Title: Lung versus liver: crosslinked nuclear lysate proteins in mouse at ZT10 [1-250 of 3002]

Lung and liver were collected from C57BL/6N mice at ZT10, late in the light phase. After formaldehyde crosslinking, nuclei were isolated, lysed and sonicated as input for chromatin immunoprecipitation of the clock transcription factors CLOCK and BMAL1.

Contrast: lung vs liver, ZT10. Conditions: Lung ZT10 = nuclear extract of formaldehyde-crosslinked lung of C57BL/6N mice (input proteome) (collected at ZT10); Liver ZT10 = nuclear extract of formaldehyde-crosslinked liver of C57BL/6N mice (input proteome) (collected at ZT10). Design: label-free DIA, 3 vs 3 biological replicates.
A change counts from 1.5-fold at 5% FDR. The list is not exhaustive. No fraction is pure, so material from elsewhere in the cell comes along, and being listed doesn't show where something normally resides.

Of 6720 proteins tested, 1553 were higher and 1449 lower in “Lung ZT10” than in “Liver ZT10”.

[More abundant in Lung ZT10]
Dipeptidase 1 (Dpep1): 240-fold; Thrombomodulin (Thbd): 200-fold; PDZ and LIM domain protein 2 (Pdlim2): 190-fold; Caveolin-1 (Cav1): 180-fold; Caveolae-associated protein 1 (Cavin1): 160-fold; Caveolae-associated protein 2 (Cavin2): 130-fold; AHNAK nucleoprotein (desmoyokin) (Ahnak): 120-fold; EH domain-containing protein 2 (Ehd2): 120-fold; Laminin subunit alpha-5 (Lama5): 110-fold; Carbonyl reductase [NADPH] 2 (Cbr2): 100-fold; Platelet glycoprotein Ib beta chain (Gp1bb): 84-fold; Nidogen-1 (Nid1): 83-fold; Laminin subunit beta-2 (Lamb2): 78-fold; Keratin, type II cytoskeletal 7 (Krt7): 77-fold; Laminin subunit gamma-1 (Lamc1): 73-fold; Myosin-14 (Myh14): 72-fold; Multimerin-1 (Mmrn1): 66-fold; Integrin alpha-3 (Itga3): 65-fold; Integrin alpha-8 (Itga8): 64-fold; Podocalyxin (Podxl): 63-fold; Thrombospondin-1 (Thbs1): 62-fold; Integrin alpha-IIb (Itga2b): 62-fold; Villin-1 (Vil1): 61-fold; Caveolae-associated protein 3 (Cavin3): 58-fold; Laminin subunit beta-1 (Lamb1): 56-fold; Myelin protein P0 (Mpz): 54-fold.
Agrin (Agrn): 52-fold; Laminin subunit alpha-4 (Lama4): 50-fold; Chloride intracellular channel protein 5 (Clic5): 50-fold; EH domain-containing protein 4 (Ehd4): 48-fold; PALM2-AKAP2 fusion protein (Pakap): 48-fold; Chemokine subfamily B Cys-X-Cys (Ppbp): 46-fold; von Willebrand factor (Vwf): 44-fold; Annexin A3 (Anxa3): 43-fold; Cell surface glycoprotein MUC18 (Mcam): 41-fold; Fibrillin-1 (Fbn1): 39-fold; Pleckstrin (Plek): 38-fold; Collagen alpha-1(IV) chain (Col4a1): 38-fold; Cadherin-5 (Cdh5): 37-fold; Ectonucleoside triphosphate diphosphohydrolase 1 (Entpd1): 36-fold; Platelet factor 4 (Pf4): 36-fold; Annexin A1 (Anxa1): 35-fold; Platelet endothelial cell adhesion molecule (Pecam1): 35-fold; Collagen alpha-3(IV) chain (Col4a3): 35-fold; A-kinase anchor protein 12 (Akap12): 34-fold; Four and a half LIM domains protein 1 (Fhl1): 34-fold; Heat shock 70 kDa protein 12B (Hspa12b): 34-fold; Lysozyme C-2 (Lyz2): 33-fold; Fibrillin-2 (Fbn2): 32-fold; Platelet glycoprotein 4 (Cd36): 32-fold; Tubulin polymerization-promoting protein family member 3 (Tppp3): 32-fold; Prostacyclin synthase (Ptgis): 32-fold.
Filamin-A (Flna): 32-fold; Collagen alpha-2(IV) chain (Col4a2): 31-fold; EGF-containing fibulin-like extracellular matrix protein 1 (Efemp1): 31-fold; Tubulin beta-1 chain (Tubb1): 31-fold; Myosin-10 (Myh10): 30-fold; Plasmalemma vesicle-associated protein (Plvap): 30-fold; Dimethylaniline monooxygenase [N-oxide-forming] 2 (Fmo2): 30-fold; Mimecan (Ogn): 29-fold; Keratin, type I cytoskeletal 19 (Krt19): 29-fold; Integrin alpha-6 (Itga6): 27-fold.

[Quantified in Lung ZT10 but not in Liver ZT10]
Uteroglobin (Scgb1a1): 3/3 replicates; Pulmonary surfactant-associated protein A (Sftpa1): 3/3 replicates; A-kinase anchor protein 5 (Akap5): 3/3 replicates; Periaxin (Prx): 3/3 replicates; Retinoic acid-induced protein 3 (Gprc5a): 3/3 replicates; Pulmonary surfactant-associated protein B (Sftpb): 3/3 replicates; Nephronectin (Npnt): 3/3 replicates; LIM zinc-binding domain-containing Nebulette (Nebl): 3/3 replicates; LIM and calponin homology domains-containing protein 1 (Limch1): 3/3 replicates; cGMP-specific 3',5'-cyclic phosphodiesterase (Pde5a): 3/3 replicates; Tropomodulin-1 (Tmod1): 3/3 replicates; Epithelial membrane protein 2 (Emp2): 3/3 replicates; Claudin-18 (Cldn18): 3/3 replicates.
MAGUK p55 subfamily member 2 (Mpp2): 3/3 replicates; Lymphocyte antigen 6C1 (Ly6c1): 3/3 replicates; Plexin domain-containing protein 2 (Plxdc2): 3/3 replicates; Homeobox protein Nkx-2.1 (Nkx2-1): 3/3 replicates; Isoform of Q63ZW6, Collagen, type IV, alpha 5 (Col4a5): 3/3 replicates; Zinc finger protein 275 (Zfp275): 3/3 replicates; Spondin-1 (Spon1): 3/3 replicates; Platelet glycoprotein V (Gp5): 3/3 replicates; Transmembrane protein 119 (Tmem119): 3/3 replicates; Synaptotagmin-like protein 4 (Sytl4): 3/3 replicates; Choline transporter-like protein 2 (Slc44a2): 3/3 replicates; Latent-transforming growth factor beta-binding protein 2 (Ltbp2): 3/3 replicates; Receptor activity-modifying protein 2 (Ramp2): 3/3 replicates.
Troponin C, slow skeletal and cardiac muscles (Tnnc1): 3/3 replicates; Tropomodulin-2 (Tmod2): 3/3 replicates; Lysophosphatidylcholine acyltransferase 1 (Lpcat1): 3/3 replicates; Latent-transforming growth factor beta-binding protein 1 (Ltbp1): 3/3 replicates; Pulmonary surfactant-associated protein D (Sftpd): 3/3 replicates; Mucin-1 (Muc1): 3/3 replicates; Homeobox protein Hox-A5 (Hoxa5): 3/3 replicates; SH3 domain-binding glutamic acid-rich-like protein 3 (Sh3bgrl3): 3/3 replicates; Activin receptor type-1-like (Acvrl1): 3/3 replicates; Specifically androgen-regulated gene protein (Sarg): 3/3 replicates; Inactive tyrosine-protein kinase 7 (Ptk7): 3/3 replicates; Centrosome-associated protein CEP250 (Cep250): 3/3 replicates; MISP family member 3 (Misp3): 3/3 replicates.
Ras-associating and dilute domain-containing protein (Radil): 3/3 replicates; Leucine-rich repeat-containing protein 23 (Lrrc23): 3/3 replicates; Latexin (Lxn): 3/3 replicates; SH3 and PX domain-containing protein 2B (Sh3pxd2b): 3/3 replicates; Chondroitin sulfate proteoglycan 4 (Cspg4): 3/3 replicates; Guanine nucleotide-binding protein G(I)/G(S)/G(O) subunit gamma-2 (Gng2): 3/3 replicates; Actin filament-associated protein 1-like 1 (Afap1l1): 3/3 replicates; Receptor tyrosine-protein kinase erbB-2 (Erbb2): 3/3 replicates; Olfactomedin-like protein 3 (Olfml3): 3/3 replicates; Syntaxin-11 (Stx11): 3/3 replicates; Metalloproteinase inhibitor 3 (Timp3): 3/3 replicates; Troponin I, cardiac muscle (Tnni3): 3/3 replicates; Leucine-rich repeat-containing protein 1 (Lrrc1): 3/3 replicates.
Adenylate cyclase type 4 (Adcy4): 3/3 replicates; Ephrin-B2 (Efnb2): 3/3 replicates; Prolyl 4-hydroxylase subunit alpha-2 (P4ha2): 3/3 replicates; PDZ domain-containing protein GIPC2 (Gipc2): 3/3 replicates; Tripartite motif-containing protein 16 (Trim16): 3/3 replicates; Syntaxin-3 (Stx3): 3/3 replicates; KN motif and ankyrin repeat domain-containing protein 4 (Kank4): 3/3 replicates; Galectin-7 (Lgals7): 3/3 replicates; Protein phosphatase 1 regulatory inhibitor subunit 16B (Ppp1r16b): 3/3 replicates; LIX1-like protein (Lix1l): 3/3 replicates; EMI domain-containing protein 1 (Emid1): 3/3 replicates.

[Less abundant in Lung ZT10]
Carbamoyl-phosphate synthase [ammonia], mitochondrial (Cps1): 1400-fold; Hydroxymethylglutaryl-CoA synthase, mitochondrial (Hmgcs2): 590-fold; S-adenosylmethionine synthase isoform type-1 (Mat1a): 360-fold; Urocanate hydratase (Uroc1): 300-fold; Argininosuccinate synthase (Ass1): 290-fold; 5-hydroxyisourate hydrolase (Urah): 270-fold; Fatty acid-binding protein, liver (Fabp1): 260-fold; 2-hydroxyacyl-CoA lyase 1 (Hacl1): 230-fold; Cytochrome P450 2E1 (Cyp2e1): 230-fold; Sarcosine dehydrogenase, mitochondrial (Sardh): 220-fold; D-beta-hydroxybutyrate dehydrogenase, mitochondrial (Bdh1): 220-fold; Arginase-1 (Arg1): 180-fold; Peroxisomal trans-2-enoyl-CoA reductase (Pecr): 170-fold; Acyl-coenzyme A synthetase ACSM1, mitochondrial (Acsm1): 170-fold; Bifunctional epoxide hydrolase 2 (Ephx2): 150-fold; Triokinase/FMN cyclase (Tkfc): 140-fold; Peroxisomal coenzyme A diphosphatase NUDT7 (Nudt7): 130-fold.
Peroxisomal bifunctional enzyme (Ehhadh): 120-fold; Sulfotransferase 1A1 (Sult1a1): 100-fold; Cytochrome P450 2C44 (Cyp2c23): 99-fold; Fumarylacetoacetase (Fah): 95-fold; 4-hydroxy-2-oxoglutarate aldolase, mitochondrial (Hoga1): 92-fold; Phytanoyl-CoA dioxygenase, peroxisomal (Phyh): 86-fold; Cytochrome P450 4A14 (Cyp4a14): 82-fold; Probable D-lactate dehydrogenase, mitochondrial (Ldhd): 80-fold; Peroxisomal acyl-coenzyme A oxidase 2 (Acox2): 72-fold; Aldehyde dehydrogenase X, mitochondrial (Aldh1b1): 65-fold; Cytosolic 10-formyltetrahydrofolate dehydrogenase (Aldh1l1): 64-fold; Glutamine synthetase (Glul): 54-fold; Peroxisomal 2,4-dienoyl-CoA reductase [(3E)-enoyl-CoA-producing] (Decr2): 53-fold; Pancreatic alpha-amylase 2a5 (Amy2a5): 49-fold; Sterol 26-hydroxylase, mitochondrial (Cyp27a1): 49-fold; UDP-glucuronosyltransferase (Ugt2b1): 49-fold; Aldo-keto reductase family 1 member C13 (Akr1c13): 48-fold.
Glutaryl-CoA dehydrogenase, mitochondrial (Gcdh): 47-fold; Guanidinoacetate N-methyltransferase (Gamt): 47-fold; Histone-lysine N-methyltransferase SETDB1 (Setdb1): 46-fold; Peroxisomal acyl-coenzyme A oxidase 1 (Acox1): 44-fold; Pyruvate kinase PKLR (Pklr): 44-fold; Cytoplasmic tyrosine-protein kinase BMX (Bmx): 43-fold; Protein NipSnap homolog 1 (Nipsnap1): 42-fold; Glycogen phosphorylase, liver form (Pygl): 41-fold; Cytochrome P450 2A4 (Cyp2a4): 40-fold; Atypical kinase COQ8A, mitochondrial (Coq8a): 38-fold; 4-aminobutyrate aminotransferase, mitochondrial (Abat): 38-fold; Alpha-aminoadipic semialdehyde synthase, mitochondrial (Aass): 38-fold; Glycogen debranching enzyme (Agl): 37-fold; Estradiol 17 beta-dehydrogenase 5 (Akr1c6): 37-fold; Argininosuccinate lyase (Asl): 36-fold; APOBEC1 complementation factor (A1cf): 36-fold; Fanconi-associated nuclease 1 (Fan1): 36-fold.
Adenosylhomocysteinase (Ahcy): 35-fold; Acetyl-coenzyme A synthetase, cytoplasmic (Acss2): 35-fold; Ras GTPase-activating-like protein IQGAP2 (Iqgap2): 34-fold; Carbonic anhydrase 3 (Ca3): 33-fold; Bifunctional 3'-phosphoadenosine 5'-phosphosulfate synthase 2 (Papss2): 32-fold; Selenide, water dikinase 2 (Sephs2): 32-fold; Sorbitol dehydrogenase (Sord): 31-fold; Uricase (Uox): 28-fold; Choline dehydrogenase, mitochondrial (Chdh): 28-fold; Serine hydroxymethyltransferase, cytosolic (Shmt1): 28-fold; Xylulose kinase (Xylb): 27-fold.

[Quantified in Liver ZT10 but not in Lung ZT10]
Fructose-bisphosphate aldolase B (Aldob): 3/3 replicates; Glycine N-methyltransferase (Gnmt): 3/3 replicates; Cytochrome P450 2C54 (Cyp2c54): 3/3 replicates; Ornithine transcarbamylase, mitochondrial (Otc): 3/3 replicates; 3-ketoacyl-CoA thiolase B, peroxisomal (Acaa1b): 3/3 replicates; Peroxisomal sarcosine oxidase (Pipox): 3/3 replicates; Retinol dehydrogenase 7 (Rdh7): 3/3 replicates; Cytochrome P450, family 2, subfamily c, polypeptide 69 (Cyp2c69): 3/3 replicates; Guanidino acid hydrolase, mitochondrial (Agmat): 3/3 replicates; Asialoglycoprotein receptor 1 (Asgr1): 3/3 replicates; 4-hydroxyphenylpyruvate dioxygenase (Hpd): 3/3 replicates; Arylacetamide deacetylase (Aadac): 3/3 replicates; Glycine N-acyltransferase-like protein Keg1 (Keg1): 3/3 replicates; Acetyl-Coenzyme A acetyltransferase 3 (Acat3): 3/3 replicates; Homogentisate 1,2-dioxygenase (Hgd): 3/3 replicates; Cytochrome P450 2D10 (Cyp2d10): 3/3 replicates; Regucalcin (Rgn): 3/3 replicates; UDP-glucuronosyltransferase 2B17 (Ugt2b17): 3/3 replicates; Tetratricopeptide repeat protein 36 (Ttc36): 3/3 replicates; L-serine dehydratase/L-threonine deaminase (Sds): 3/3 replicates; Fructose-1,6-bisphosphatase 1 (Fbp1): 3/3 replicates; Aldo-keto reductase family 1 member D1 (Akr1d1): 3/3 replicates; Cytochrome P450 2C38 (Cyp2c38): 3/3 replicates.
L-gulonolactone oxidase (Gulo): 3/3 replicates; Glycine N-acyltransferase-like protein (Gm4952): 3/3 replicates; Cytochrome P450 2C50 (Cyp2c50): 3/3 replicates; Microsomal triglyceride transfer protein large subunit (Mttp): 3/3 replicates; Aldo-keto reductase family 1 member C18 (Akr1c18): 3/3 replicates; Alanine--glyoxylate aminotransferase 2, mitochondrial (Agxt2): 3/3 replicates; Sulfotransferase 2A8 (Sult2a8): 3/3 replicates; Cytochrome P450 2C70 (Cyp2c70): 3/3 replicates; Glycerate kinase (Glyctk): 3/3 replicates; Alanine--glyoxylate aminotransferase (Agxt): 3/3 replicates; Aspartate dehydrogenase domain-containing protein (Aspdh): 3/3 replicates; UDP-glucuronosyltransferase (Ugt2b36): 3/3 replicates; Asialoglycoprotein receptor 2 (Asgr2): 3/3 replicates; 2-oxo-4-hydroxy-4-carboxy-5-ureidoimidazoline decarboxylase (Urad): 3/3 replicates; 2-Hydroxyacid oxidase 1 (Hao1): 3/3 replicates; Cytochrome P450, family 2, subfamily c, polypeptide 68 (Cyp2c68): 3/3 replicates; UDP-glucuronosyltransferase 3A2 (Ugt3a2): 3/3 replicates; Hexokinase-4 (Gck): 3/3 replicates; Carboxylesterase 3A (Ces3a): 3/3 replicates; Isoform of Q9JIZ0, N-acetyltransferase 8 (GCN5-related) family member 1 (Nat8f1): 3/3 replicates; N-acetyltransferase family 8 member 2 (Nat8f2): 3/3 replicates; Amine sulfotransferase (Sult3a1): 3/3 replicates; Acyl-coenzyme A synthetase ACSM3, mitochondrial (Acsm3): 3/3 replicates.
Kynurenine formamidase (Afmid): 3/3 replicates; Cystathionine beta-synthase (Cbs): 3/3 replicates; Cytochrome P450, family 2, subfamily c, polypeptide 67 (Cyp2c67): 3/3 replicates; Na(+)/H(+) exchange regulatory cofactor NHE-RF3 (Pdzk1): 3/3 replicates; Cytochrome P450 2J5 (Cyp2j5): 3/3 replicates; Apolipoprotein A-V (Apoa5): 3/3 replicates; Chymotrypsinogen B (Ctrb1): 3/3 replicates; ATP-binding cassette sub-family C member 2 (Abcc2): 3/3 replicates; Cytochrome P450 2C55 (Cyp2c55): 3/3 replicates; Isoform of Q91WJ2, Solute carrier family 22 (organic cation transporter), member 26 (Slc22a26): 3/3 replicates; Cytochrome P450 3A11 (Cyp3a11): 3/3 replicates; 17-beta-hydroxysteroid dehydrogenase type 6 (Hsd17b6): 3/3 replicates; UDP-glucuronosyltransferase 1A9 (Ugt1a9): 3/3 replicates; Acetyl-coenzyme A thioesterase (Acot12): 3/3 replicates; Gap junction beta-1 protein (Gjb1): 3/3 replicates; All-trans-retinol dehydrogenase [NAD(+)] ADH4 (Adh4): 3/3 replicates; Beta-ureidopropionase (Upb1): 3/3 replicates.

Lung is marked by surfactant proteins A and B, uteroglobin, caveolae proteins and basement-membrane laminins, and liver by urea-cycle, peroxisomal and cytochrome P450 enzymes. Cardiac proteins (Nppa, Tnnt2, Myl7) on the lung side probably come from the myocardial sleeves of the pulmonary veins or from attached heart tissue. Myelin proteins (Mpz, periaxin) point to nerves in the dissected lung.